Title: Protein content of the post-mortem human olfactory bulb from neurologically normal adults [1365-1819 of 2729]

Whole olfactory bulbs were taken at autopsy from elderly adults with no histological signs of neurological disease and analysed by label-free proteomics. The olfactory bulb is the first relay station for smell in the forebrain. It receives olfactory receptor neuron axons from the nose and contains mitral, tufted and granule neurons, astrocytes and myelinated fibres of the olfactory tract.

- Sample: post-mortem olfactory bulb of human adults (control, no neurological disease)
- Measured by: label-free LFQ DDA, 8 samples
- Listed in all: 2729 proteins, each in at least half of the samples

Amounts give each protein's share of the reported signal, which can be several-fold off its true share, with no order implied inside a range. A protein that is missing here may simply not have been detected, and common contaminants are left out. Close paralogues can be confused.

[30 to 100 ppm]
- ABI2
- ABLIM2
- ACADS
- ACOX1
- ACSS3
- ACTR3B
- ACY1
- ADK
- AIP
- AKR1C1
- ANP32E
- AP1M1
- AP3M2
- ARHGEF2
- ARMT1
- ATP2B4
- AUH
- BAG6
- BCAP31
- BCL2L13
- BTN3A3
- BUB3
- CAB39L
- CAPN5
- CAPRIN1
- CBS
- CBX3
- CD47
- CDC42EP4
- CDH13
- CDK5RAP3
- CHL1
- CHMP4B
- CHORDC1
- CNTFR
- COL1A2
- COMMD9
- COX7A2L
- CP
- CPNE1
- CPPED1
- CTPS1
- CUL5
- CYFIP1
- DCTN3
- DCTN4
- DDX19A
- DHX15
- DIABLO
- DLG3
- DMD
- DNAJB1
- DNAJB6
- DPP10
- DUT
- EFHD2
- EHD2
- EIF2AK2
- EIF3C/EIF3CL
- EIF3F
- EIF3L
- EIF3M
- EIF4B
- EIF4G2
- EIF6
- EIPR1
- ELAVL3
- ELMO2
- ENDOD1
- EPM2A
- EPM2AIP1
- ERAP1
- ERP44
- ETF1
- ETFDH
- ETHE1
- F13A1
- FAHD1
- FAM169A
- FDXR
- FIS1
- FKBP2
- FMNL2
- FSD1
- FTO
- FXYD6
- GCA
- GCDH
- GCSH
- GMPR
- GNAI3
- GPR37L1
- GRIPAP1
- GSK3B
- GSTK1
- GSTM5
- GSTZ1
- GUCY1B1
- HDGFL2
- HINT3
- HIP1R
- HMGB1
- HMOX2
- HNRNPF
- HNRNPUL1
- HSD17B8
- HUWE1
- IAH1
- IFIT1
- IGHM
- IPO9
- ITGB4
- ITSN1
- KARS1
- KCNAB2
- KYAT3
- LAMP5
- LARS1
- LGALS3BP
- LPP
- MAPK10
- MARCKSL1
- MBLAC2
- MFN2
- MLF2
- MTCH1
- MTSS2
- MYEF2
- MYG1
- NACA
- NDUFA4
- NDUFB4
- NDUFS7
- NECAP1
- NIF3L1
- NPLOC4
- OCIAD1
- OPTN
- OSBPL1A
- OXSR1
- PACS1
- PDGFRB
- PEF1
- PFAS
- PFDN5
- PGAM2
- PHKG1
- PHYHIP
- PPFIA2
- PPFIA3
- PPIL1
- PPM1A
- PPP1CC
- PPP1R1B
- PPP1R9B
- PPP6C
- PREX1
- PRKCE
- PRKRA
- PRMT1
- PRRT2
- PRXL2B
- PSMB7
- PSMC1
- PSMD10
- PSMD3
- PSMD8
- PTBP1
- PTK2B
- PTPN23
- PUF60
- RAB1A
- RAB23
- RAB35
- RAB3GAP2
- RAB5B
- RABEP1
- RAP1GAP2
- RBBP9
- RCN2
- RELCH
- RGN
- RHEB
- RHOB
- ROCK2
- RPH3A
- RPL11
- RPS20
- RSU1
- S100A11
- S100A13
- SAE1
- SARM1
- SBDS
- SCFD1
- SCG2
- SEC24C
- SEC31A
- SEPTIN4
- SF3A1
- SH3BGRL2
- SH3GL1
- SH3GL3
- SHMT2
- SLC32A1
- SNRNP200
- SNRPD3
- SNX6
- SPR
- SRCIN1
- SRP14
- SRSF2/SRSF8
- SRSF6
- STAM
- STUB1
- SYN3
- SYNGR3
- TPP2
- TRIM3
- TSFM
- TUBG2
- TWF1
- TXNDC17
- TXNDC5
- TYMP
- U2AF1
- UBQLN1
- UFC1
- UGGT1
- VAC14
- VPS26A
- VPS45
- VPS4A
- WDFY1
- WDR77
- YKT6

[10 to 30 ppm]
- AASDHPPT
- ABHD11
- ACAD8
- ACAD9
- ACSBG1
- ACSF2
- ACSL3
- ACTN4
- ACTR10
- ACYP1
- ADPRS
- ADSS2
- AFG3L2
- AGAP3
- AGFG1
- AGRN
- AIMP1
- AK5
- ANKMY2
- ANXA3
- AP2S1
- API5
- APOL2
- ARFGAP1
- ARHGEF6
- ARL2
- ARL6IP5
- ARMC1
- ARPC5
- ASPA
- ATAD3A
- ATG3
- ATG4B
- ATP1B3
- ATP2A2
- ATP6V1G2
- BAG3
- BCKDHB
- BCLAF1
- BLMH
- BPHL
- BZW1
- CALU
- CAMK1D
- CARHSP1
- CAVIN1
- CCDC6
- CD99L2
- CNPY2
- CNTNAP2
- COPA
- COPE
- CORO7
- CPSF6
- CSK
- CST3
- CUL2
- CUL4B
- CYB5A
- DCTN6
- DIAPH1
- DNAJC11
- DTD1
- DYNLRB1/DYNLRB2
- EEF1E1
- EIF3D
- EIF3E
- EIF3G
- EIF3H
- EIF4E
- ELOC
- ENAH
- EPDR1
- ERC2
- ERH
- ERI3
- F3
- FAF2
- FBXO44
- FCSK
- FKBP5
- FSD1L
- FYN
- GAA
- GAMT
- GAS7
- GFUS
- GH1/GH2
- GLRX3
- GMPR2
- GMPS
- GNAL
- GSK3A
- GSTT1
- HDAC6
- HDHD3
- HDLBP
- HOMER1
- HSD17B12
- HSPB8
- HSPBP1
- IARS1
- ISG15
- ITGA7
- ITGB1
- KIFBP
- KRAS
- KYAT1
- LAMP2
- LCMT1
- LIMCH1
- LRRC40
- LRRC57
- LY6H
- LYPLA2
- MACF1
- MFF
- MLC1
- MMS19
- MPC2
- NAPRT
- NDUFB7
- NECAB2
- NFS1
- NHERF2
- NLN
- NMT1
- NQO2
- NRBP2
- NT5E
- NUDT16
- OSBP
- OSTF1
- PAM
- PARVA
- PGP
- PHKA1
- PIP4K2C
- PIR
- PITPNB
- PLAA
- PLCD3
- PLD3
- PLXNA4
- POR
- PPM1B
- PPOX
- PPP2R5D
- PRCP
- PRDX4
- PRKACA
- PRKCB
- PRPSAP1
- PRTFDC1
- PRUNE1
- PSMD14
- PSMD4
- PSMD9
- PTER
- PTPRF
- PUDP
- QNG1
- RAB31
- RAB4B
- RAB8B
- RABL6
- RAP1A
- RHOG
- RPA1
- RPL30
- RPL9
- RPS3A
- RPS4X/RPS4Y1
- RPS5
- RRAGC
- RRAS2
- RTCA
- SAFB
- SCRN2
- SDCBP
- SERPING1
- SHTN1
- SLC1A4
- SLC25A25
- SMAP1
- SMC3
- SNRPB/SNRPN
- SNX12
- SNX4
- SPART
- SPTB
- SRGAP3
- SRSF7
- STAT5B/STAT5A
- STK24
- STON2
- SUOX
- THOP1
- TIMM44
- TIMM50
- TIPRL
- TNIK
- TNPO3
- TOMM22
- TOMM40
- TPR
- TPRG1L
- TRA2B
- TSG101
- TTC7B
- UBE2K
- UCHL5
- USP47
- USP9X
- VPS18
- VPS28
- VWA5A
- WDR54
- ZYX